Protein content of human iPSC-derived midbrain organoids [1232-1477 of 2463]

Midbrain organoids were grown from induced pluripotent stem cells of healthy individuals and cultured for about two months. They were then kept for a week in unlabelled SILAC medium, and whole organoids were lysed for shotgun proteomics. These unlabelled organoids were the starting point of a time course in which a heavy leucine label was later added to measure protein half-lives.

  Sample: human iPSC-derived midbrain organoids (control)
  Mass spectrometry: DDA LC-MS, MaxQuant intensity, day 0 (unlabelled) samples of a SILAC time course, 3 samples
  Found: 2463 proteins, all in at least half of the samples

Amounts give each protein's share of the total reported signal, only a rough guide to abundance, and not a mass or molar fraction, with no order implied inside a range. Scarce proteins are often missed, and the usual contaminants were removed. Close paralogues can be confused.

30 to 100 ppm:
  AARSD1 (Alanyl-tRNA editing protein Aarsd1)
  ACADM (Medium-chain specific acyl-CoA dehydrogenase, mitochondrial)
  ACP2 (Lysosomal acid phosphatase)
  ACTR10 (Actin-related protein 10)
  ACTR1B (Beta-centractin)
  ADGRL3 (Adhesion G protein-coupled receptor L3)
  ADSL (Adenylosuccinate lyase)
  AK2 (Adenylate kinase 2, mitochondrial)
  AK3 (GTP:AMP phosphotransferase AK3, mitochondrial)
  AKR1C2 (Aldo-keto reductase family 1 member C2)
  ANP32E (Acidic leucine-rich nuclear phosphoprotein 32 family member E)
  AP3M1 (AP-3 complex subunit mu-1)
  APPL1 (DCC-interacting protein 13-alpha)
  ARHGAP35 (Rho GTPase-activating protein 35)
  ARL6IP5 (PRA1 family protein 3)
  ASL (Argininosuccinate lyase)
  ATAD1 (Outer mitochondrial transmembrane helix translocase)
  ATP6V1C1 (V-type proton ATPase subunit C 1)
  ATRX (Transcriptional regulator ATRX)
  BPNT1 (3'(2'),5'-bisphosphate nucleotidase 1)
  BRD4 (Bromodomain-containing protein 4)
  BRSK2 (Serine/threonine-protein kinase BRSK2)
  CAMSAP3 (Calmodulin-regulated spectrin-associated protein 3)
  CCP110 (Centriolar coiled-coil protein of 110 kDa)
  CD47 (Leukocyte surface antigen CD47)
  CDC42 (Cell division control protein 42 homolog)
  CDV3 (Protein CDV3 homolog)
  CFDP1 (Craniofacial development protein 1)
  CHCHD3 (MICOS complex subunit MIC19)
  CHORDC1 (Cysteine and histidine-rich domain-containing protein 1)
  COPE (Coatomer subunit epsilon)
  COPZ1 (Coatomer subunit zeta-1)
  CORO1B (Coronin-1B)
  CPNE1 (Copine-1)
  CPNE2 (Copine-2)
  DCTN3 (Dynactin subunit 3)
  DMD (Dystrophin)
  DNM2 (Dynamin-2)
  EIF2S2 (Eukaryotic translation initiation factor 2 subunit 2)
  ENOPH1 (Enolase-phosphatase E1)
  EVL (Ena/VASP-like protein)
  FHL1 (Four and a half LIM domains protein 1)
  FKBP1A (Peptidyl-prolyl cis-trans isomerase FKBP1A)
  G3BP1 (Ras GTPase-activating protein-binding protein 1)
  GALC (Galactocerebrosidase)
  GFPT1 (Glutamine--fructose-6-phosphate aminotransferase [isomerizing] 1)
  GLG1 (Golgi apparatus protein 1)
  GNAZ (Guanine nucleotide-binding protein G(z) subunit alpha)
  GNPDA1 (Glucosamine-6-phosphate deaminase 1)
  GOLGA2 (Golgin subfamily A member 2)
  GOLGA3 (Golgin subfamily A member 3)
  GPC1 (Glypican-1)
  GTF2F1 (General transcription factor IIF subunit 1)
  GTPBP1 (GTP-binding protein 1)
  H1-10 (Histone H1.10)
  HAGH (Hydroxyacylglutathione hydrolase, mitochondrial)
  HNRNPH2 (Heterogeneous nuclear ribonucleoprotein H2)
  HOOK3 (Protein Hook homolog 3)
  HSD17B12 (Very-long-chain 3-oxoacyl-CoA reductase)
  HSP90AB4P (Putative heat shock protein HSP 90-beta 4)
  IGFBPL1 (Insulin-like growth factor-binding protein-like 1)
  IGLON5 (IgLON family member 5)
  IST1 (IST1 homolog)
  KDM1A (Lysine-specific histone demethylase 1A)
  KIF3A (Kinesin-like protein KIF3A)
  KIFAP3 (Kinesin-associated protein 3)
  KPNA6/KPNA5 (Importin subunit alpha-7)
  LANCL2 (LanC-like protein 2)
  LARP1 (La-related protein 1)
  LDHA (L-lactate dehydrogenase A chain)
  LIN7A (Protein lin-7 homolog A)
  LLGL1 (Lethal(2) giant larvae protein homolog 1)
  LNPK (Endoplasmic reticulum junction formation protein lunapark)
  LPCAT1 (Lysophosphatidylcholine acyltransferase 1)
  LRPAP1 (Alpha-2-macroglobulin receptor-associated protein)
  MAGOH/MAGOHB (Protein mago nashi homolog)
  MESD (LRP chaperone MESD)
  MPP2 (MAGUK p55 subfamily member 2)
  MSI1 (RNA-binding protein Musashi homolog 1)
  MSMO1 (Methylsterol monooxygenase 1)
  MTCH2 (Mitochondrial carrier homolog 2)
  MTX2 (Metaxin-2)
  MVK (Mevalonate kinase)
  MYL6 (Myosin light polypeptide 6)
  NDRG3 (Protein NDRG3)
  NECTIN1 (Nectin-1)
  NIF3L1 (NIF3-like protein 1)
  NPLOC4 (Nuclear protein localization protein 4 homolog)
  NUCKS1 (Nuclear ubiquitous casein and cyclin-dependent kinase substrate 1)
  NUP133 (Nuclear pore complex protein Nup133)
  NXN (Nucleoredoxin)
  OGT (UDP-N-acetylglucosamine--peptide N-acetylglucosaminyltransferase 110 kDa subunit)
  PACSIN2 (Protein kinase C and casein kinase substrate in neurons protein 2)
  PDAP1 (28 kDa heat- and acid-stable phosphoprotein)
  PDCD5 (Programmed cell death protein 5)
  PEPD (Xaa-Pro dipeptidase)
  PFDN1 (Prefoldin subunit 1)
  PFDN5 (Prefoldin subunit 5)
  PGM1 (Phosphoglucomutase-1)
  PGM5 (Phosphoglucomutase-like protein 5)
  PHYHIPL (Phytanoyl-CoA hydroxylase-interacting protein-like)
  PPFIA3 (Liprin-alpha-3)
  PPP1R21 (Protein phosphatase 1 regulatory subunit 21)
  PPP3CA (Protein phosphatase 3 catalytic subunit alpha)
  PREPL (Prolyl endopeptidase-like)
  PRPF40A (Pre-mRNA-processing factor 40 homolog A)
  PRRC1 (Protein PRRC1)
  PRRC2C (Protein PRRC2C)
  PURB (Transcriptional regulator protein Pur-beta)
  PYCR1 (Pyrroline-5-carboxylate reductase 1, mitochondrial)
  PYGL (Glycogen phosphorylase, liver form)
  RAB21 (Ras-related protein Rab-21)
  RAB8B (Ras-related protein Rab-8B)
  RAD23A (UV excision repair protein RAD23 homolog A)
  RBFOX2/RBFOX1 (RNA binding protein fox-1 homolog 2)
  RBM8A (RNA-binding protein 8A)
  RDH11 (Retinol dehydrogenase 11)
  RIC8A (Chaperone Ric-8A)
  RNPS1 (RNA-binding protein with serine-rich domain 1)
  RPL10A (Large ribosomal subunit protein uL1)
  RPL15 (Large ribosomal subunit protein eL15)
  RPL7 (Large ribosomal subunit protein uL30)
  RPL9 (Large ribosomal subunit protein uL6)
  RPS14 (Small ribosomal subunit protein uS11)
  RPS2 (Small ribosomal subunit protein uS5)
  RPS28 (Small ribosomal subunit protein eS28)
  RPS4X (Small ribosomal subunit protein eS4, X isoform)
  RRM1 (Ribonucleoside-diphosphate reductase large subunit)
  SARM1 (NAD(+) hydrolase SARM1)
  SERBP1 (SERPINE1 mRNA-binding protein 1)
  SESTD1 (SEC14 domain and spectrin repeat-containing protein 1)
  SKP1 (S-phase kinase-associated protein 1)
  SLC2A1 (Solute carrier family 2, facilitated glucose transporter member 1)
  SLC44A2 (Choline transporter-like protein 2)
  SORD (Sorbitol dehydrogenase)
  TCF7L2/TCF7/LEF1/… (Transcription factor 7-like 2)
  TIAL1 (Nucleolysin TIAR)
  TMED10 (Transmembrane emp24 domain-containing protein 10)
  TMEM43 (Transmembrane protein 43)
  TMX4 (Thioredoxin-related transmembrane protein 4)
  TNIK (TRAF2 and NCK-interacting protein kinase)
  TRIM3 (Tripartite motif-containing protein 3)
  TRIM36 (E3 ubiquitin-protein ligase TRIM36)
  TSNAX (Translin-associated protein X)
  TWF1 (Twinfilin-1)
  UBA3 (NEDD8-activating enzyme E1 catalytic subunit)
  UBE2I (SUMO-conjugating enzyme UBC9)
  UBE2O ((E3-independent) E2 ubiquitin-conjugating enzyme)
  UBXN1 (UBX domain-containing protein 1)
  UCHL5 (Ubiquitin carboxyl-terminal hydrolase isozyme L5)
  UQCRB (Cytochrome b-c1 complex subunit 7)
  UQCRFS1/UQCRFS1P1 (Cytochrome b-c1 complex subunit Rieske, mitochondrial)
  USP10 (Ubiquitin carboxyl-terminal hydrolase 10)
  USP11 (Ubiquitin carboxyl-terminal hydrolase 11)
  WDR44 (WD repeat-containing protein 44)

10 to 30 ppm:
  ACACA (Acetyl-CoA carboxylase 1)
  ACAD9 (Complex I assembly factor ACAD9, mitochondrial)
  ACSL3 (Fatty acid CoA ligase Acsl3)
  AGFG1 (Arf-GAP domain and FG repeat-containing protein 1)
  ALDH6A1 (Methylmalonate-semialdehyde/malonate-semialdehyde dehydrogenase [acylating], mitochondrial)
  AMER2 (APC membrane recruitment protein 2)
  ANK3 (Ankyrin-3)
  ANXA2/ANXA2P2 (Annexin A2)
  ANXA7 (Annexin A7)
  APLP1 (Amyloid beta precursor like protein 1)
  ARHGAP17 (Rho GTPase-activating protein 17)
  ARHGAP21 (Rho GTPase-activating protein 21)
  ATG2B (Autophagy-related protein 2 homolog B)
  ATXN2 (Ataxin-2)
  BCR (Breakpoint cluster region protein)
  BDH2 (Dehydrogenase/reductase SDR family member 6)
  CAD (Multifunctional protein CAD)
  CAMK4 (Calcium/calmodulin-dependent protein kinase type IV)
  CAP2 (Adenylyl cyclase-associated protein 2)
  CDC42EP4 (Cdc42 effector protein 4)
  CFL2 (Cofilin-2)
  COPG1 (Coatomer subunit gamma-1)
  CROCC (Rootletin)
  CZIB (CXXC motif containing zinc binding protein)
  DCPS (m7GpppX diphosphatase)
  DNAJB2 (DnaJ homolog subfamily B member 2)
  ECI1 (Enoyl-CoA delta isomerase 1, mitochondrial)
  EFNB3 (Ephrin-B3)
  EIF5B (Eukaryotic translation initiation factor 5B)
  EPHX1 (Epoxide hydrolase 1)
  FAF1 (FAS-associated factor 1)
  FBL (rRNA 2'-O-methyltransferase fibrillarin)
  GLS (Glutaminase kidney isoform, mitochondrial)
  GNA13 (Guanine nucleotide-binding protein subunit alpha-13)
  HEXB (Beta-hexosaminidase subunit beta)
  HNRNPF (Heterogeneous nuclear ribonucleoprotein F)
  HP1BP3 (Heterochromatin protein 1-binding protein 3)
  HPCAL1/HPCA (Hippocalcin-like protein 1)
  IGSF21 (Immunoglobulin superfamily member 21)
  LMNA (Prelamin-A/C)
  LRRC59 (Leucine-rich repeat-containing protein 59)
  LSM14A (Protein LSM14 homolog A)
  LZTFL1 (Leucine zipper transcription factor-like protein 1)
  MEX3A (RNA-binding protein MEX3A)
  MFGE8 (Lactadherin)
  MTDH (Protein LYRIC)
  MYL12A/MYL12B/MYL9 (Myosin regulatory light chain 12A)
  NAV1 (Neuron navigator 1)
  NCBP1 (Nuclear cap-binding protein subunit 1)
  NDUFV2 (NADH dehydrogenase [ubiquinone] flavoprotein 2, mitochondrial)
  NMT1 (Glycylpeptide N-tetradecanoyltransferase 1)
  NSDHL (Sterol-4-alpha-carboxylate 3-dehydrogenase, decarboxylating)
  NUP54 (Nucleoporin p54)
  OPTN (Optineurin)
  PBDC1 (Protein PBDC1)
  POGZ (Pogo transposable element with ZNF domain)
  PPID (Peptidyl-prolyl cis-trans isomerase D)
  PPM1H (Protein phosphatase 1H)
  PPP1CC (Serine/threonine-protein phosphatase PP1-gamma catalytic subunit)
  PRXL2A (Peroxiredoxin-like 2A)
  PTPN1 (Tyrosine-protein phosphatase non-receptor type 1)
  QARS1 (Glutamine--tRNA ligase)
  RAB5A (Ras-related protein Rab-5A)
  RETREG2 (Reticulophagy regulator 2)
  RNMT (mRNA cap guanine-N(7) methyltransferase)
  RPL5 (Large ribosomal subunit protein uL18)
  SCRIB (Protein scribble homolog)
  SEC23IP (SEC23-interacting protein)
  SEPHS1 (Selenide, water dikinase 1)
  SF3B4 (Splicing factor 3B subunit 4)
  SH3BGRL3 (SH3 domain-binding glutamic acid-rich-like protein 3)
  SLC25A1 (Tricarboxylate transport protein, mitochondrial)
  SLC25A22 (Mitochondrial glutamate carrier 1)
  SMARCB1 (SWI/SNF-related matrix-associated actin-dependent regulator of chromatin subfamily B member 1)
  SNU13 (NHP2-like protein 1)
  SRI (Sorcin)
  SRPK2 (SRSF protein kinase 2)
  STAU2 (Double-stranded RNA-binding protein Staufen homolog 2)
  STK39 (STE20/SPS1-related proline-alanine-rich protein kinase)
  STRBP (Spermatid perinuclear RNA-binding protein)
  SUPT5H (Transcription elongation factor SPT5)
  TCERG1 (Transcription elongation regulator 1)
  TKFC (Triokinase/FMN cyclase)
  TOM1L2 (TOM1-like protein 2)
  TPD52L2 (Tumor protein D54)
  TPP2 (Tripeptidyl-peptidase 2)
  UBE2D3/UBE2D2 (Ubiquitin-conjugating enzyme E2 D3)
  UBXN7 (UBX domain-containing protein 7)
  VBP1 (Prefoldin subunit 3)
  VPS26A (Vacuolar protein sorting-associated protein 26A)
  ZFR (Zinc finger RNA-binding protein)